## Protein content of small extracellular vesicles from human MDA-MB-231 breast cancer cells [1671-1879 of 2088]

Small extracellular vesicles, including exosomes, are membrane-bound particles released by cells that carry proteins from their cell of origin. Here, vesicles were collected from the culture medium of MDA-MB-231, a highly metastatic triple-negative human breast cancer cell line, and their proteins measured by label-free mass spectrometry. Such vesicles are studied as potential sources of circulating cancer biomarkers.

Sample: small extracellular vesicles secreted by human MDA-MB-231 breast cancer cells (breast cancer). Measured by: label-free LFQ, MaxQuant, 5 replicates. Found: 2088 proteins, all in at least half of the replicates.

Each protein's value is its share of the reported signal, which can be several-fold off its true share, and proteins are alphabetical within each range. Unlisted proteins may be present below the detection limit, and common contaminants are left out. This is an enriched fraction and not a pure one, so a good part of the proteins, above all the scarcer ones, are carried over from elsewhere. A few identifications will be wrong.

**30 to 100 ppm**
* ABCC3 – ATP-binding cassette sub-family C member 3  annotated in: basolateral cell membrane and basal cell membrane
* ABCC4 – ATP-binding cassette sub-family C member 4  annotated in: basolateral cell membrane and apical cell membrane
* ABCF2 – ATP-binding cassette sub-family F member 2
* ACY1 – Aminoacylase-1  annotated in: cytoplasm
* ADPRS – ADP-ribosylhydrolase ARH3  annotated in: nucleus and cytoplasm
* AJUBA – LIM domain-containing protein ajuba  annotated in: cytoplasm and cytoskeleton
* ALAD – Delta-aminolevulinic acid dehydratase  annotated in: cytoplasm and cytosol
* ANKFY1 – Rabankyrin-5  annotated in: cytoplasm and endosome membrane
* ANOS1 – Anosmin-1  annotated in: cell membrane and secreted
* APBB2 – Amyloid beta precursor protein binding family B member 2  annotated in: endoplasmic reticulum and Golgi
* ARHGEF7 – Rho guanine nucleotide exchange factor 7  annotated in: cell junction and focal adhesion
* ARMT1 – Damage-control phosphatase ARMT1
* ASAP1 – Arf-GAP with SH3 domain, ANK repeat and PH domain-containing protein 1  annotated in: cytoplasm and membrane
* ASL – Argininosuccinate lyase
* ASPH – Aspartyl/asparaginyl beta-hydroxylase  annotated in: endoplasmic reticulum and sarcoplasmic reticulum membrane
* ATP11C – Phospholipid-transporting ATPase IG  annotated in: cell membrane and endoplasmic reticulum
* ATP6V0D1 – V-type proton ATPase subunit d 1  annotated in: membrane and lysosome
* ATP6V1C1 – V-type proton ATPase subunit C 1  annotated in: cytoplasmic vesicle and secretory vesicle
* ATP6V1G1 – V-type proton ATPase subunit G 1  annotated in: apical cell membrane
* ATP8B1 – Phospholipid-transporting ATPase IC  annotated in: cell membrane and apical cell membrane
* B3KW93 – Sodium/potassium-transporting ATPase subunit alpha
* BAG6 – Large proline-rich protein BAG6  annotated in: cytoplasm and cytosol
* BCR – Breakpoint cluster region protein  annotated in: postsynaptic density and cell projection
* BTN3A1 – Butyrophilin subfamily 3 member A1  annotated in: cell membrane
* CAVIN3 – Caveolae-associated protein 3  annotated in: cytoplasm and membrane
* CBX3 – Chromobox protein homolog 3  annotated in: nucleus
* CCDC124 – Coiled-coil domain-containing protein 124  annotated in: cytoplasm and cytoskeleton
* CCNB1 – G2/mitotic-specific cyclin-B1  annotated in: cytoplasm and nucleus
* CD274 – Programmed cell death 1 ligand 1  annotated in: cell membrane and early endosome membrane
* CDK16 – Cyclin-dependent kinase 16  annotated in: cytoplasm and cytoplasmic vesicle
* CDK5 – Cyclin-dependent kinase 5  annotated in: cytoplasm and nucleus
* CLU – Clusterin  annotated in: secreted and cytoplasm
* COPG2 – Coatomer subunit gamma-2  annotated in: cytoplasm and cytosol
* CPNE2 – Copine-2  annotated in: cytoplasm and nucleus
* CSDE1 – Cold shock domain-containing protein E1  annotated in: cytoplasm and stress granule
* CUL1 – Cullin-1
* DAAM1 – Disheveled-associated activator of morphogenesis 1  annotated in: cytoplasm and cytoskeleton
* DCTN3 – Dynactin subunit 3  annotated in: cytoplasm and cytoskeleton
* DDR1 – Epithelial discoidin domain-containing receptor 1  annotated in: cell membrane and secreted
* DDX5 – Probable ATP-dependent RNA helicase DDX5  annotated in: nucleus and nucleolus
* DHPS – Deoxyhypusine synthase
* DNAJB6 – DnaJ homolog subfamily B member 6  annotated in: cytoplasm and perinuclear region
* DNM1L – Dynamin-1-like protein  annotated in: cytoplasm and cytosol
* DOCK5 – Dedicator of cytokinesis protein 5  annotated in: cytoplasm and cell membrane
* DPYD – Dihydropyrimidine dehydrogenase [NADP(+)]  annotated in: cytoplasm
* DRG2 – Developmentally-regulated GTP-binding protein 2  annotated in: nucleus and cytoplasm
* DYNLT1 – Dynein light chain Tctex-type 1  annotated in: Golgi and cytoplasm
* EEA1 – Early endosome antigen 1  annotated in: cytoplasm and early endosome membrane
* EIF2B3 – Translation initiation factor eIF2B subunit gamma  annotated in: cytoplasm and cytosol
* EIF2B4 – Translation initiation factor eIF2B subunit delta  annotated in: cytoplasm and cytosol
* EIF4E – Eukaryotic translation initiation factor 4E  annotated in: cytoplasm and p-body
* ENDOD1 – Endonuclease domain-containing 1 protein  annotated in: secreted
* EPB41L5 – Band 4.1-like protein 5  annotated in: cytoplasm and cell junction
* EPS15 – Epidermal growth factor receptor substrate 15  annotated in: cytoplasm and cell membrane
* EPS15L1 – Epidermal growth factor receptor substrate 15-like 1  annotated in: cell membrane and nucleus
* ERLIN2 – Erlin-2  annotated in: endoplasmic reticulum
* ETFB – Electron transfer flavoprotein subunit beta  annotated in: mitochondrion
* EXOC6B – Exocyst complex component 6B
* EXOC8 – Exocyst complex component 8  annotated in: cytoplasm and perinuclear region
* FARP2 – FERM, ARHGEF and pleckstrin domain-containing protein 2
* FARSA – Phenylalanine--tRNA ligase alpha subunit  annotated in: cytoplasm
* FHL3 – Four and a half LIM domains protein 3  annotated in: nucleus and cytoplasm
* FUBP1 – Far upstream element-binding protein 1  annotated in: nucleus
* FXR1 – RNA-binding protein FXR1  annotated in: cytoplasm and cytoplasmic ribonucleoprotein granule
* GCLC – Glutamate--cysteine ligase catalytic subunit
* GLUD1 – Glutamate dehydrogenase 1, mitochondrial  annotated in: mitochondrion and endoplasmic reticulum
* HDLBP – Vigilin  annotated in: cytoplasm and nucleus
* HGFAC – Hepatocyte growth factor activator serine protease  annotated in: secreted
* HNRNPC – Heterogeneous nuclear ribonucleoproteins C1/C2  annotated in: nucleus
* HNRNPH3 – Heterogeneous nuclear ribonucleoprotein H3  annotated in: nucleus
* HNRNPL – Heterogeneous nuclear ribonucleoprotein L  annotated in: nucleus and nucleoplasm
* HNRNPR – Heterogeneous nuclear ribonucleoprotein R  annotated in: nucleus and microsome
* HSPA4L – Heat shock 70 kDa protein 4L  annotated in: cytoplasm and nucleus
* HTRA1 – Serine protease HTRA1  annotated in: cell membrane and secreted
* IAH1 – Isoamyl acetate-hydrolyzing esterase 1 homolog
* IGL@ – Immunoglobulin lambda-like polypeptide 5
* ILF3 – Interleukin enhancer-binding factor 3  annotated in: nucleus and nucleolus
* IPO4 – Importin-4  annotated in: cytoplasm and nucleus
* ITGB1BP1 – Integrin beta-1-binding protein 1  annotated in: nucleus and cytoplasm
* KCNN4 – Intermediate conductance calcium-activated potassium channel protein 4  annotated in: cell membrane and cell projection
* KIF13B – Kinesin-like protein KIF13B  annotated in: cytoplasm and cytoskeleton
* KPNA3 – Importin subunit alpha-4  annotated in: cytoplasm and nucleus
* KPNA4 – Importin subunit alpha-3  annotated in: cytoplasm and nucleus
* KTN1 – Kinectin  annotated in: endoplasmic reticulum
* LAMTOR2 – Ragulator complex protein LAMTOR2  annotated in: late endosome membrane and lysosome
* LMNB1 – Lamin-B1  annotated in: nucleus
* LUC7L2 – Putative RNA-binding protein Luc7-like 2  annotated in: nucleus and nucleoplasm
* MANF – Mesencephalic astrocyte-derived neurotrophic factor  annotated in: secreted and endoplasmic reticulum
* MATN2 – Matrilin-2  annotated in: secreted
* MBLAC2 – Acyl-coenzyme A thioesterase MBLAC2  annotated in: endoplasmic reticulum and cell membrane
* MLST8 – Target of rapamycin complex subunit LST8  annotated in: lysosome and cytoplasm
* MMS19 – MMS19 nucleotide excision repair protein homolog  annotated in: nucleus and cytoplasm
* MST1R – Macrophage-stimulating protein receptor  annotated in: membrane
* MYDGF – Myeloid-derived growth factor  annotated in: secreted and endoplasmic reticulum
* MYO18A – Unconventional myosin-XVIIIa  annotated in: Golgi and cytoplasm
* MYO1E – Unconventional myosin-Ie  annotated in: cytoplasm and cytoskeleton
* NEK7 – Serine/threonine-protein kinase Nek7  annotated in: nucleus and cytoplasm
* NHLRC2 – NHL repeat-containing protein 2  annotated in: cytoplasm and cytosol
* NRDC – Nardilysin  annotated in: mitochondrion and cell projection
* NUBP1 – Cytosolic Fe-S cluster assembly factor NUBP1  annotated in: cytoplasm and nucleus
* NUDT4/NUDT4B – Diphosphoinositol polyphosphate phosphohydrolase 2  annotated in: cytoplasm
* OGFR – Opioid growth factor receptor  annotated in: cytoplasm and nucleus
* PACS1 – Phosphofurin acidic cluster sorting protein 1  annotated in: Golgi
* PANK4 – 4'-phosphopantetheine phosphatase  annotated in: cytoplasm
* PANX1 – Pannexin-1  annotated in: cell membrane and endoplasmic reticulum
* PDE12 – 2',5'-phosphodiesterase 12  annotated in: mitochondrion
* PDLIM4 – PDZ and LIM domain protein 4  annotated in: cytoplasm and cytoskeleton
* PGP – Glycerol-3-phosphate phosphatase
* PLXNA2 – Plexin-A2  annotated in: cell membrane
* PPFIBP1 – Liprin-beta-1  annotated in: cytoplasm and cell cortex
* PPP1R7 – Protein phosphatase 1 regulatory subunit 7  annotated in: nucleus
* PRAG1 – Inactive tyrosine-protein kinase PRAG1  annotated in: cytoplasm and cell junction
* PRDX4 – Peroxiredoxin-4  annotated in: cytoplasm and endoplasmic reticulum
* PRXL2B – Prostamide/prostaglandin F synthase  annotated in: cytoplasm and cytosol
* PSMF1 – Proteasome inhibitor PI31 subunit  annotated in: cytoplasm and endoplasmic reticulum
* PTPN1 – Tyrosine-protein phosphatase non-receptor type 1  annotated in: endoplasmic reticulum
* Q9NXI0 – cDNA FLJ20242 fis, clone COLF6369
* QNG1 – Queuosine 5'-phosphate N-glycosylase/hydrolase
* RABGAP1 – Rab GTPase-activating protein 1  annotated in: cytoplasm and cytosol
* RAD23A – UV excision repair protein RAD23 homolog A  annotated in: nucleus
* RECK – Reversion-inducing cysteine-rich protein with Kazal motifs  annotated in: cell membrane
* REPS1 – RalBP1-associated Eps domain-containing protein 1  annotated in: membrane and clathrin-coated pit
* RIC8A – Chaperone Ric-8A  annotated in: cytoplasm and cell cortex
* RICTOR – Rapamycin-insensitive companion of mTOR  annotated in: cell membrane and endoplasmic reticulum
* RNF114 – E3 ubiquitin-protein ligase RNF114  annotated in: cytoplasm and nucleus
* RPA2 – Replication protein A 32 kDa subunit  annotated in: nucleus and pml body
* RPS15 – Small ribosomal subunit protein uS19  annotated in: cytoplasm
* RRAGC/RRAGD – Ras-related GTP-binding protein C  annotated in: cytoplasm and nucleus
* RRBP1 – Ribosome-binding protein 1  annotated in: endoplasmic reticulum
* RRM1 – Ribonucleoside-diphosphate reductase large subunit  annotated in: cytoplasm
* RSPRY1 – RING finger and SPRY domain-containing protein 1  annotated in: secreted
* SCARB2 – Lysosome membrane protein 2  annotated in: lysosome
* SCFD1 – Sec1 family domain-containing protein 1  annotated in: cytoplasm and endoplasmic reticulum
* SDC2 – Syndecan-2  annotated in: membrane
* SEC24D – Protein transport protein Sec24D  annotated in: cytoplasmic vesicle and copii-coated vesicle membrane
* SEC61B – Protein transport protein Sec61 subunit beta  annotated in: endoplasmic reticulum
* SHC1 – SHC-transforming protein 1  annotated in: cytoplasm and cell junction
* SNAP29 – Synaptosomal-associated protein 29  annotated in: cytoplasm and Golgi
* SNRPE – Small nuclear ribonucleoprotein E  annotated in: cytoplasm and cytosol
* SNX5 – Sorting nexin-5  annotated in: endosome and early endosome
* SORCS2 – VPS10 domain-containing receptor SorCS2  annotated in: cell membrane and cell projection
* SPRY4 – Protein sprouty homolog 4  annotated in: cytoplasm and cell projection
* SRP14 – Signal recognition particle 14 kDa protein  annotated in: cytoplasm
* SRSF1 – Serine/arginine-rich splicing factor 1  annotated in: cytoplasm and nucleus
* STAU1 – Double-stranded RNA-binding protein Staufen homolog 1  annotated in: cytoplasm and rough endoplasmic reticulum
* STK3 – Serine/threonine-protein kinase 3  annotated in: cytoplasm and nucleus
* SUB1 – Activated RNA polymerase II transcriptional coactivator p15  annotated in: nucleus
* SVIL – Supervillin  annotated in: cell membrane and cytoplasm
* TJP2 – Tight junction protein 2
* TMED2 – Transmembrane emp24 domain-containing protein 2  annotated in: cytoplasmic vesicle membrane and cytoplasmic vesicle
* TNFRSF10A – Tumor necrosis factor receptor superfamily member 10A  annotated in: cell membrane and membrane raft
* TNKS1BP1 – 182 kDa tankyrase-1-binding protein  annotated in: nucleus and cytoplasm
* TOM1L1 – TOM1-like protein 1  annotated in: Golgi and endosome membrane
* TRIM16 – Tripartite motif-containing protein 16  annotated in: cytoplasm
* TRIP6 – Thyroid receptor-interacting protein 6  annotated in: cytoplasm and cytoskeleton
* TYMS – Thymidylate synthase  annotated in: nucleus and cytoplasm
* UACA – Uveal autoantigen with coiled-coil domains and ankyrin repeats  annotated in: nucleus and cytoplasm
* UBE2O – (E3-independent) E2 ubiquitin-conjugating enzyme  annotated in: cytoplasm and nucleus
* UBR2 – E3 ubiquitin-protein ligase UBR2  annotated in: nucleus and chromosome
* UBTD1 – Ubiquitin domain-containing protein 1
* UBXN6 – UBX domain-containing protein 6  annotated in: cytoplasm and cytosol
* UGCG – Ceramide glucosyltransferase  annotated in: Golgi
* UNC13D – Protein unc-13 homolog D  annotated in: cytoplasm and membrane
* UPF1 – Regulator of nonsense transcripts 1  annotated in: cytoplasm and p-body
* USP46 – Ubiquitin carboxyl-terminal hydrolase 46  annotated in: cytoplasm
* VSNL1 – Visinin-like protein 1
* WDFY1 – WD repeat and FYVE domain-containing protein 1  annotated in: early endosome
* WDR48 – WD repeat-containing protein 48  annotated in: nucleus and cytoplasm

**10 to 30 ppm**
* ACADVL – Very long-chain specific acyl-CoA dehydrogenase, mitochondrial  annotated in: mitochondrion
* BCCIP – BRCA2 and CDKN1A-interacting protein  annotated in: nucleus and cytoplasm
* COASY – Bifunctional coenzyme A synthase  annotated in: cytoplasm and mitochondrion
* CTH – Cystathionine gamma-lyase  annotated in: cytoplasm
* CXCR4 – C-X-C chemokine receptor type 4  annotated in: cell membrane and cell junction
* DCUN1D1 – DCN1-like protein 1  annotated in: nucleus and cytoplasm
* DHX15 – ATP-dependent RNA helicase DHX15  annotated in: nucleus and nucleolus
* DOP1B – Protein DOP1B  annotated in: early endosome membrane and Golgi
* DYNC1LI2 – Cytoplasmic dynein 1 light intermediate chain 2  annotated in: cytoplasm and cytoskeleton
* DYSF – Dysferlin  annotated in: cell membrane and sarcolemma
* ECHDC1 – Ethylmalonyl-CoA decarboxylase  annotated in: cytoplasm and cytosol
* ENOPH1 – Enolase-phosphatase E1  annotated in: cytoplasm and nucleus
* ENTPD3 – Ectonucleoside triphosphate diphosphohydrolase 3  annotated in: cell membrane
* ERRFI1 – ERBB receptor feedback inhibitor 1  annotated in: cytoplasm and cell membrane
* ETFA – Electron transfer flavoprotein subunit alpha, mitochondrial  annotated in: mitochondrion
* FAM120A – Constitutive coactivator of PPAR-gamma-like protein 1  annotated in: cytoplasm and cell membrane
* FRYL – Protein furry homolog-like
* HK2 – Hexokinase-2  annotated in: mitochondrion and cytoplasm
* IFIT2 – Interferon-induced protein with tetratricopeptide repeats 2  annotated in: cytoplasm and endoplasmic reticulum
* IL10RB – Interleukin-10 receptor subunit beta  annotated in: membrane
* LRBA – Lipopolysaccharide-responsive and beige-like anchor protein  annotated in: cell membrane and endoplasmic reticulum
* MTOR – Serine/threonine-protein kinase mTOR  annotated in: lysosome and endoplasmic reticulum
* MYO9B – Unconventional myosin-IXb  annotated in: cytoplasm and cell cortex
* NHSL3 – NHS-like protein 3
* PALS2 – Protein PALS2  annotated in: membrane
* PPP2R1B – Serine/threonine-protein phosphatase 2A 65 kDa regulatory subunit A beta isoform
* PPP3CB – Serine/threonine-protein phosphatase 2B catalytic subunit beta isoform  annotated in: cytoplasm
* RABGGTA – Geranylgeranyl transferase type-2 subunit alpha
* RAI14 – Ankycorbin  annotated in: cytoplasm and cytoskeleton
* RIPK1 – Receptor-interacting serine/threonine-protein kinase 1  annotated in: cytoplasm and cell membrane
* RMDN1 – Regulator of microtubule dynamics protein 1  annotated in: cytoplasm and cytoskeleton
* RPE – Ribulose-phosphate 3-epimerase
* RTKN – Rhotekin
* SCYL1 – N-terminal kinase-like protein  annotated in: cytoplasm and cytoskeleton
* SHB – SH2 domain-containing adapter protein B  annotated in: cytoplasm and cell membrane
* SYAP1 – Synapse-associated protein 1  annotated in: cytoplasm and perinuclear region
* TBC1D13 – TBC1 domain family member 13  annotated in: membrane and cytoplasm
* TMEM43 – Transmembrane protein 43  annotated in: endoplasmic reticulum and nucleus
* UBA7 – Ubiquitin-like modifier-activating enzyme 7  annotated in: cytoplasm and nucleus
* UNC45A – Protein unc-45 homolog A  annotated in: cytoplasm and perinuclear region
* WASF2 – Actin-binding protein WASF2  annotated in: cytoplasm and cytoskeleton